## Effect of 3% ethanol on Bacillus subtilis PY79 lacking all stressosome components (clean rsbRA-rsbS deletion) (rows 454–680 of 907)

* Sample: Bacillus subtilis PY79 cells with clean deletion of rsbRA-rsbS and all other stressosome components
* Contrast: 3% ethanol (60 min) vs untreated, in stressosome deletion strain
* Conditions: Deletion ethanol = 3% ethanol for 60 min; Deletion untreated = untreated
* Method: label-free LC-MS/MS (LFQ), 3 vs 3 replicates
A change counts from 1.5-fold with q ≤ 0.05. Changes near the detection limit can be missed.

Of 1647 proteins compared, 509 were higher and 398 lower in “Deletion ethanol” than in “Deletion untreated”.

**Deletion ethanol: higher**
Membrane protein YknW (yknW): 3.1-fold, 3/3 agree, q=4e-07; Protein RibT (ribT): 3.1-fold, 3/3 agree, q=0.0001; Uncharacterized phosphatase PhoE (phoE): 3.1-fold, 3/3 agree, q=4e-06; 4-deoxy-L-threo-5-hexosulose-uronate ketol-isomerase (kduI): 3.1-fold, 3/3 agree, q=7e-06; Response regulator aspartate phosphatase J (rapJ): 3-fold, 3/3 agree, q=8e-06; Cell wall-associated protease (wprA): 3-fold, 3/3 agree, q=7e-08; Carboxypeptidase 1 (ypwA): 3-fold, 3/3 agree, q=1e-07; Phosphopentomutase (drm): 3-fold, 3/3 agree, q=2e-07.
Dihydroxy-acid dehydratase (ilvD): 3-fold, 3/3 agree, q=5e-06; Probable inactive metalloprotease YmfF (ymfF): 3-fold, 3/3 agree, q=7e-08; Uncharacterized protein YozO (yozO): 3-fold, 3/3 agree, q=4e-06; Galactose-1-phosphate uridylyltransferase (galT): 2.9-fold, 3/3 agree, q=3e-05; Uncharacterized protein YpbS (ypbS): 2.9-fold, 3/3 agree, q=9e-07; Replication-associated recombination protein A (rarA): 2.9-fold, 3/3 agree, q=7e-05; NADPH dehydrogenase (namA): 2.9-fold, 3/3 agree, q=2e-07; Succinate dehydrogenase flavoprotein subunit (sdhA): 2.9-fold, 3/3 agree, q=2e-07.
Peroxide operon regulator (perR): 2.9-fold, 3/3 agree, q=6e-06; 5-amino-6-(5-phospho-D-ribitylamino)uracil phosphatase YcsE (ycsE): 2.9-fold, 3/3 agree, q=9e-08; Putative monooxygenase YcnE (ycnE): 2.9-fold, 3/3 agree, q=7e-07; Uncharacterized protein YoyC (yoyC): 2.9-fold, 3/3 agree, q=7e-05; Probable cytosol aminopeptidase (pepA): 2.9-fold, 3/3 agree, q=2e-07; Succinate dehydrogenase iron-sulfur subunit (sdhB): 2.9-fold, 3/3 agree, q=2e-07; UPF0435 protein YfkK (yfkK): 2.9-fold, 3/3 agree, q=2e-05; Putative dipeptidase YtjP (ytjP): 2.9-fold, 3/3 agree, q=4e-07.
Putative efflux system component YknX (yknX): 2.9-fold, 3/3 agree, q=9e-07; Transaldolase (tal): 2.9-fold, 3/3 agree, q=9e-08; Uncharacterized protein YtxH (ytxH): 2.8-fold, 3/3 agree, q=4e-06; NADH dehydrogenase (ahpF): 2.8-fold, 3/3 agree, q=8e-08; UPF0291 protein YnzC (ynzC): 2.8-fold, 3/3 agree, q=0.0003; Glucose-6-phosphate isomerase (pgi): 2.8-fold, 3/3 agree, q=9e-08; General stress protein 20U (dps): 2.8-fold, 3/3 agree, q=2e-06; GTP pyrophosphokinase YjbM (yjbM): 2.8-fold, 3/3 agree, q=2e-06.
Phosphotransferase enzyme IIA component PtsA (ptsA): 2.8-fold, 3/3 agree, q=1e-06; 4-hydroxy-3-methylbut-2-enyl diphosphate reductase (ispH): 2.8-fold, 3/3 agree, q=4e-07; Putative nitrogen fixation protein YutI (yutI): 2.8-fold, 3/3 agree, q=4e-07; Putative dipeptidase YkvY (ykvY): 2.8-fold, 3/3 agree, q=4e-07; Bacilliredoxin BrxB (brxB): 2.8-fold, 3/3 agree, q=4e-06; Uncharacterized zinc protease YmfH (ymfH): 2.8-fold, 3/3 agree, q=2e-06; Fructose-1,6-bisphosphatase class 2 (glpX): 2.8-fold, 3/3 agree, q=2e-06; 2-isopropylmalate synthase (leuA): 2.8-fold, 3/3 agree, q=0.002.
Heme-degrading monooxygenase HmoA (hmoA): 2.7-fold, 3/3 agree, q=5e-05; Ketol-acid reductoisomerase (NADP(+)) (ilvC): 2.7-fold, 3/3 agree, q=2e-06; N-acetylmuramic acid 6-phosphate etherase (murQ): 2.7-fold, 3/3 agree, q=0.002; Uncharacterized protein YoaF (yoaF): 2.7-fold, 3/3 agree, q=2e-05; Uncharacterized protein YslB (yslB): 2.7-fold, 3/3 agree, q=0.0001; Uncharacterized protein YceB (yceB): 2.7-fold, 3/3 agree, q=0.0005; Uncharacterized protein YfjT (yfjT): 2.7-fold, 3/3 agree, q=2e-05; RQC P-site tRNA stabilizing factor (rqcP): 2.7-fold, 3/3 agree, q=1e-06.
Probable 2-ketogluconate reductase (yvcT): 2.7-fold, 3/3 agree, q=9e-07; 2-hydroxymuconate tautomerase (ywhB): 2.7-fold, 3/3 agree, q=0.001; Immunity protein YezG (yezG): 2.7-fold, 3/3 agree, q=2e-07; Uncharacterized protein YqiK (yqiK): 2.7-fold, 3/3 agree, q=2e-05; Glutamate synthase [NADPH] large chain (gltA): 2.7-fold, 3/3 agree, q=0.001; Ferredoxin (fer): 2.7-fold, 3/3 agree, q=2e-06; Stage 0 sporulation protein A (spo0A): 2.6-fold, 3/3 agree, q=2e-06; Aminomethyltransferase (gcvT): 2.6-fold, 3/3 agree, q=6e-07.
DNA-binding protein HU 1 (hbs): 2.6-fold, 3/3 agree, q=1e-06; Kinase-associated lipoprotein B (kapB): 2.6-fold, 3/3 agree, q=1e-05; Nucleoside diphosphate kinase (ndk): 2.6-fold, 3/3 agree, q=1e-06; Transcriptional activator RocR (rocR): 2.6-fold, 3/3 agree, q=4e-05; Uncharacterized protein YqkB (yqkB): 2.6-fold, 3/3 agree, q=2e-06; Putative membrane protease YugP (yugP): 2.6-fold, 3/3 agree, q=8e-05; Lactate utilization protein C (lutC): 2.6-fold, 3/3 agree, q=9e-06; Extracellular matrix regulatory protein A (remA): 2.6-fold, 3/3 agree, q=3e-06.
Uncharacterized protein YaaL (yaaL): 2.6-fold, 2/2 agree, q=9e-05; UPF0358 protein YlaN (ylaN): 2.6-fold, 3/3 agree, q=2e-07; Uncharacterized protein YpuA (ypuA): 2.6-fold, 3/3 agree, q=4e-06; Bifunctional cytochrome P450/NADPH--P450 reductase 2 (cypB): 2.6-fold, 3/3 agree, q=0.001; Galactokinase (galK): 2.6-fold, 3/3 agree, q=4e-06; AB hydrolase superfamily protein YclE (yclE): 2.6-fold, 2/2 agree, q=0.009; Signal transduction histidine-protein kinase/phosphatase DegS (degS): 2.6-fold, 3/3 agree, q=1e-06; Putative signal peptide peptidase SppA (sppA): 2.5-fold, 3/3 agree, q=8e-06.
Uncharacterized protein YpgR (ypgR): 2.5-fold, 3/3 agree, q=8e-07; 5-amino-6-(5-phospho-D-ribitylamino)uracil phosphatase YitU (yitU): 2.5-fold, 3/3 agree, q=3e-06; Phosphoserine aminotransferase (serC): 2.5-fold, 3/3 agree, q=6e-07; Carbamoyl phosphate synthase pyrimidine-specific large chain (pyrAB): 2.5-fold, 3/3 agree, q=0.001; Glycine betaine/carnitine/choline transport ATP-binding protein OpuCA (opuCA): 2.5-fold, 3/3 agree, q=0.0003; Thioredoxin reductase (trxB): 2.5-fold, 3/3 agree, q=2e-07; Uncharacterized protein YmaD (ymaD): 2.5-fold, 3/3 agree, q=7e-05; Uncharacterized ABC transporter permease YknZ (yknZ): 2.5-fold, 3/3 agree, q=0.0005.
Uncharacterized protein YceH (yceH): 2.5-fold, 3/3 agree, q=2e-07; Uncharacterized protein YrzA (yrzA): 2.4-fold, 3/3 agree, q=0.008; Probable transcriptional regulatory protein YrbC (yrbC): 2.4-fold, 3/3 agree, q=1e-05; Uncharacterized protein YabR (yabR): 2.4-fold, 3/3 agree, q=3e-06; Lipoamide acyltransferase component of branched-chain alpha-keto acid dehydrogenase complex (bfmBB): 2.4-fold, 3/3 agree, q=8e-07; Glucosamine-6-phosphate deaminase 1 (nagB): 2.4-fold, 3/3 agree, q=0.0001; Putative transition state regulator Abh (abh): 2.4-fold, 3/3 agree, q=0.0007; Methionine aminopeptidase 2 (mapB): 2.4-fold, 3/3 agree, q=1e-06.
tRNA(Ile)-lysidine synthase (tilS): 2.4-fold, 3/3 agree, q=0.0005; Aminopeptidase AmpS (ampS): 2.4-fold, 3/3 agree, q=5e-05; Alanine dehydrogenase (ald): 2.4-fold, 3/3 agree, q=9e-06; Sucrose-6-phosphate hydrolase (sacA): 2.3-fold, 3/3 agree, q=2e-05; Nucleoid-associated protein YaaK (yaaK): 2.3-fold, 3/3 agree, q=8e-07; Thiamine-phosphate synthase (thiE): 2.3-fold, 3/3 agree, q=2e-06; DNA-entry nuclease inhibitor (nin): 2.3-fold, 3/3 agree, q=1e-05; Fumarate hydratase class II (fumC): 2.3-fold, 3/3 agree, q=2e-07.
UPF0759 protein YunF (yunF): 2.3-fold, 3/3 agree, q=0.0007; Uncharacterized HTH-type transcriptional regulator YdgJ (ydgJ): 2.3-fold, 2/2 agree, q=0.002; PTS system sucrose-specific EIIBC component (sacP): 2.3-fold, 3/3 agree, q=0.002; Uncharacterized protein YdjM (ydjM): 2.3-fold, 3/3 agree, q=0.001; Uncharacterized acyl--CoA ligase YhfT (yhfT): 2.3-fold, 3/3 agree, q=0.001; Lactate utilization protein A (lutA): 2.3-fold, 3/3 agree, q=1e-06; Acyl carrier protein (acpA): 2.3-fold, 3/3 agree, q=0.0001; Aryl-phospho-beta-D-glucosidase BglH (bglH): 2.3-fold, 3/3 agree, q=3e-06.
ATP-dependent Clp protease ATP-binding subunit ClpE (clpE): 2.3-fold, 3/3 agree, q=4e-05; D-alanine aminotransferase (dat): 2.3-fold, 3/3 agree, q=6e-05; Uncharacterized protein YceG (yceG): 2.3-fold, 3/3 agree, q=1e-05; Uncharacterized NAD(P)H oxidoreductase YrkL (yrkL): 2.3-fold, 3/3 agree, q=9e-05; Sulfur carrier protein FdhD (fdhD): 2.3-fold, 3/3 agree, q=0.001; Uncharacterized oxidoreductase YkpB (ykpB): 2.2-fold, 3/3 agree, q=6e-05; Lactate utilization protein B (lutB): 2.2-fold, 3/3 agree, q=5e-07; Uncharacterized protein YhbD (yhbD): 2.2-fold, 3/3 agree, q=6e-06.
Uncharacterized protein YwbC (ywbC): 2.2-fold, 3/3 agree, q=4e-06; Uncharacterized protein SufA (sufA): 2.2-fold, 3/3 agree, q=1e-05.

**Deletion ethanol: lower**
Uncharacterized membrane protein YvbJ (yvbJ): 1.8-fold, 3/3 agree, q=2e-05; tRNA pseudouridine synthase A (truA): 1.8-fold, 3/3 agree, q=0.001; Serine/threonine-protein kinase PrkC (prkC): 1.8-fold, 3/3 agree, q=0.002; 1-phosphofructokinase (fruK): 1.8-fold, 3/3 agree, q=5e-05; Uncharacterized protein YjcN (yjcN): 1.8-fold, 3/3 agree, q=0.002; Uncharacterized protein YqeH (yqeH): 1.8-fold, 3/3 agree, q=1e-05; Aspartate ammonia-lyase (ansB): 1.8-fold, 3/3 agree, q=2e-06; Membrane protein insertase MisCA (misCA): 1.8-fold, 3/3 agree, q=8e-05; tRNA 5-hydroxyuridine methyltransferase (trmR): 1.8-fold, 3/3 agree, q=0.0002; General stress protein 13 (yugI): 1.8-fold, 3/3 agree, q=4e-05; Malonyl CoA-acyl carrier protein transacylase (fabD): 1.8-fold, 3/3 agree, q=1e-06.
Ribosomal RNA small subunit methyltransferase A (rsmA): 1.8-fold, 3/3 agree, q=5e-06; dTTP/UTP pyrophosphatase (maf): 1.8-fold, 3/3 agree, q=0.0004; tRNA (mnm(5)s(2)U34)-methyltransferase (mnmM): 1.8-fold, 3/3 agree, q=0.0005; Methionine import ATP-binding protein MetN (metN): 1.8-fold, 3/3 agree, q=1e-05; Thymidylate synthase 2 (thyA2): 1.8-fold, 2/2 agree, q=0.009; GTPase Era (era): 1.8-fold, 3/3 agree, q=1e-05; Small ribosomal subunit protein uS9 (rpsI): 1.8-fold, 3/3 agree, q=2e-06; Adenylosuccinate lyase (purB): 1.8-fold, 3/3 agree, q=5e-06; Putative ABC transporter substrate-binding lipoprotein YhfQ (yhfQ): 1.8-fold, 3/3 agree, q=4e-06; tRNA N6-adenosine threonylcarbamoyltransferase (tsaD): 1.8-fold, 3/3 agree, q=5e-05; Large ribosomal subunit protein uL10 (rplJ): 1.7-fold, 3/3 agree, q=6e-06.
tRNA hydroxylation protein P2 (trhP2): 1.7-fold, 3/3 agree, q=7e-05; Acetate kinase (ackA): 1.7-fold, 3/3 agree, q=4e-06; NAD-dependent malic enzyme 1 (mleA): 1.7-fold, 3/3 agree, q=2e-06; Large ribosomal subunit protein bL19 (rplS): 1.7-fold, 3/3 agree, q=2e-06; 1-acyl-sn-glycerol-3-phosphate acyltransferase (plsC): 1.7-fold, 3/3 agree, q=2e-06; Phosphatidylserine decarboxylase proenzyme (psd): 1.7-fold, 2/2 agree, q=4e-05; Polyisoprenyl-teichoic acid--peptidoglycan teichoic acid transferase TagT (tagT): 1.7-fold, 3/3 agree, q=4e-06; Bifunctional protein GlmU (glmU): 1.7-fold, 3/3 agree, q=9e-06; Uncharacterized protein YnbB (ynbB): 1.7-fold, 3/3 agree, q=4e-05; Elongation factor G (fusA): 1.7-fold, 3/3 agree, q=1e-06; Uncharacterized protein YqhL (yqhL): 1.7-fold, 3/3 agree, q=5e-05.
Phosphate acyltransferase (plsX): 1.7-fold, 3/3 agree, q=6e-06; PTS system mannose-specific EIIBCA component (manP): 1.7-fold, 3/3 agree, q=1e-05; Penicillin-binding protein 1A/1B (ponA): 1.7-fold, 3/3 agree, q=4e-06; Motility protein A (motA): 1.7-fold, 3/3 agree, q=0.0006; Phosphoribosylamine--glycine ligase (purD): 1.7-fold, 3/3 agree, q=0.02; Putative formate dehydrogenase YrhE (yrhE): 1.7-fold, 3/3 agree, q=2e-06; Sensor histidine kinase ComP (comP): 1.7-fold, 3/3 agree, q=0.009; Small ribosomal subunit protein uS7 (rpsG): 1.7-fold, 3/3 agree, q=2e-06; Exo-glucosaminidase LytG (lytG): 1.7-fold, 3/3 agree, q=0.01; Adenine deaminase (adeC): 1.7-fold, 3/3 agree, q=2e-05; Ribonuclease P protein component (rnpA): 1.7-fold, 3/3 agree, q=0.0003.
UDP-N-acetylmuramoyl-L-alanyl-D-glutamate--2,6-diaminopimelate ligase (murE): 1.7-fold, 3/3 agree, q=2e-06; Heptaprenylglyceryl phosphate synthase (pcrB): 1.7-fold, 3/3 agree, q=0.03; Diaminopimelate decarboxylase (lysA): 1.7-fold, 3/3 agree, q=4e-05; Multidrug resistance protein 3 (bmr3): 1.7-fold, 3/3 agree, q=0.002; Thymidine kinase (tdk): 1.7-fold, 2/2 agree, q=0.002; Adenylosuccinate synthetase (purA): 1.7-fold, 3/3 agree, q=9e-05; Chromosome partition protein Smc (smc): 1.7-fold, 3/3 agree, q=2e-05; Iron(3+)-hydroxamate-binding protein YxeB (yxeB): 1.7-fold, 3/3 agree, q=2e-05; 3-oxoacyl-[acyl-carrier-protein] synthase 2 (fabF): 1.7-fold, 3/3 agree, q=1e-05; Uncharacterized ABC transporter ATP-binding protein YybJ (yybJ): 1.7-fold, 3/3 agree, q=0.0007; Methylenetetrahydrofolate--tRNA-(uracil-5-)-methyltransferase TrmFO (trmFO): 1.7-fold, 3/3 agree, q=7e-06.
Chromosomal replication initiator protein DnaA (dnaA): 1.7-fold, 3/3 agree, q=2e-05; Transcriptional activator protein med (med): 1.7-fold, 3/3 agree, q=0.0006; ATP synthase subunit alpha (atpA): 1.7-fold, 3/3 agree, q=2e-06; NADPH-dependent 7-cyano-7-deazaguanine reductase (queF): 1.7-fold, 3/3 agree, q=0.0002; Uncharacterized protein YaaR (yaaR): 1.7-fold, 2/2 agree, q=0.006; Transcription termination factor Rho (rho): 1.7-fold, 3/3 agree, q=2e-05; RNA-binding protein YlxQ (rulQ): 1.7-fold, 2/2 agree, q=0.0006; PTS system fructose-specific EIIABC component (fruA): 1.7-fold, 3/3 agree, q=1e-05; Putative rRNA methyltransferase YlbH (ylbH): 1.7-fold, 3/3 agree, q=8e-05; Small ribosomal subunit protein uS17 (rpsQ): 1.7-fold, 3/3 agree, q=0.0003; Probable flavodoxin 2 (ykuP): 1.7-fold, 3/3 agree, q=0.0002.
Transcription termination/antitermination protein NusA (nusA): 1.7-fold, 3/3 agree, q=2e-06; Uncharacterized protein YrhD (yrhD): 1.7-fold, 3/3 agree, q=7e-06; ATP synthase subunit beta (atpD): 1.7-fold, 3/3 agree, q=9e-06; Probable tRNA-dihydrouridine synthase 2 (dus2): 1.7-fold, 3/3 agree, q=3e-05; tRNA (guanine-N(1)-)-methyltransferase (trmD): 1.7-fold, 3/3 agree, q=0.001; 2-amino-4-hydroxy-6-hydroxymethyldihydropteridine pyrophosphokinase (folK): 1.6-fold, 3/3 agree, q=0.0004; Segregation and condensation protein B (scpB): 1.6-fold, 3/3 agree, q=0.0002; Uncharacterized protein YxiG (yxiG): 1.6-fold, 3/3 agree, q=0.001; Pyridoxal phosphate homeostasis protein (ylmE): 1.6-fold, 3/3 agree, q=8e-05; Uncharacterized zinc protease YmxG (ymxG): 1.6-fold, 3/3 agree, q=2e-05; Arginase (rocF): 1.6-fold, 3/3 agree, q=0.0006.
tRNA (guanine-N(7)-)-methyltransferase (trmB): 1.6-fold, 3/3 agree, q=8e-06; IMPACT family member YvyE (yvyE): 1.6-fold, 3/3 agree, q=0.0003; Pyruvate dehydrogenase E1 component subunit alpha (pdhA): 1.6-fold, 3/3 agree, q=2e-06; High-affinity zinc uptake system ATP-binding protein ZnuC (znuC): 1.6-fold, 3/3 agree, q=0.01; Translation initiation factor IF-3 (infC): 1.6-fold, 3/3 agree, q=4e-05; 7-carboxy-7-deazaguanine synthase (queE): 1.6-fold, 3/3 agree, q=0.008; Bis(5'-nucleosyl)-tetraphosphatase, symmetrical (yqeK): 1.6-fold, 3/3 agree, q=0.0004; Methionine aminopeptidase 1 (map): 1.6-fold, 3/3 agree, q=6e-05; Flagellar protein FliT (fliT): 1.6-fold, 3/3 agree, q=0.001; Purine biosynthesis transcriptional repressor PurR (purR): 1.6-fold, 3/3 agree, q=9e-05; Nicotinate-nucleotide adenylyltransferase (nadD): 1.6-fold, 3/3 agree, q=0.002.
Swarming motility protein SwrC (swrC): 1.6-fold, 3/3 agree, q=2e-05; Uncharacterized protein YvyF (yvyF): 1.6-fold, 2/2 agree, q=0.003; Sec translocon accessory complex subunit YrbF (yrbF): 1.6-fold, 3/3 agree, q=4e-05; Probable ATP-dependent RNA helicase YfmL (yfmL): 1.6-fold, 3/3 agree, q=5e-05; 23S rRNA (uracil-C(5))-methyltransferase RlmCD (rlmCD): 1.6-fold, 3/3 agree, q=0.0002; Putative phosphohydrolase YueE (yueE): 1.6-fold, 3/3 agree, q=0.01; Elongation factor P (efp): 1.6-fold, 3/3 agree, q=7e-06; ABC transporter ATP-binding protein YtrE (ytrE): 1.6-fold, 3/3 agree, q=9e-05; Glyceraldehyde-3-phosphate dehydrogenase 2 (gapB): 1.6-fold, 3/3 agree, q=0.0004; Uncharacterized ABC transporter ATP-binding protein YhcH (yhcH): 1.6-fold, 3/3 agree, q=7e-05; Heptaprenyl diphosphate synthase component 2 (hepT): 1.6-fold, 3/3 agree, q=6e-05.
Uncharacterized ABC transporter ATP-binding protein YfmM (yfmM): 1.6-fold, 3/3 agree, q=2e-05; DNA polymerase III PolC-type (polC): 1.6-fold, 3/3 agree, q=5e-05; 2-iminobutanoate/2-iminopropanoate deaminase (ridA): 1.6-fold, 3/3 agree, q=0.006; Uncharacterized protein YqzC (yqzC): 1.6-fold, 3/3 agree, q=6e-05; Large ribosomal subunit protein uL15 (rplO): 1.6-fold, 3/3 agree, q=6e-05; ESX secretion system protein YukC (yukC): 1.6-fold, 3/3 agree, q=0.0006; Peptidoglycan endopeptidase LytF (lytF): 1.6-fold, 3/3 agree, q=0.001; Putative ATP-dependent helicase YeeB (yeeB): 1.6-fold, 3/3 agree, q=4e-05; Uncharacterized protein YhcB (yhcB): 1.6-fold, 3/3 agree, q=0.001; Uncharacterized protein YbfF (ybfF): 1.6-fold, 3/3 agree, q=0.0004; Glycine betaine transport ATP-binding protein OpuAA (opuAA): 1.6-fold, 3/3 agree, q=6e-06.
NADH dehydrogenase-like protein YjlD (yjlD): 1.6-fold, 3/3 agree, q=3e-06; Uncharacterized oxidoreductase YtbE (ytbE): 1.6-fold, 3/3 agree, q=0.0008; Thymidylate synthase 1 (thyA1): 1.6-fold, 3/3 agree, q=0.002.